**Dmel\CG12024 GH08896p, Drosophila melanogaster**

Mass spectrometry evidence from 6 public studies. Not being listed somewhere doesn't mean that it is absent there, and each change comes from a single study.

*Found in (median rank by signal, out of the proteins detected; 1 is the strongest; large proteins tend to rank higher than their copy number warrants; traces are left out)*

- testis; no. 2500 of 5700 (1 study)
- head; no. 2400 of 5300 (3 studies, 2200 to 2500)

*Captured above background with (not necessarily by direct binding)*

- NeutrAvidin pull-downs of biotinylated proteins from fat body of Drosophila melanogaster larvae 0 h after wing imaginal disc ablation; Golgi Mgat2-TurboID vs cytosolic V5-TurboID labeling: 2-fold (n=3)

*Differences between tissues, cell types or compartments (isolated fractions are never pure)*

- Drosophila melanogaster; jump muscle vs flight muscle: 1.5-fold higher (n=2)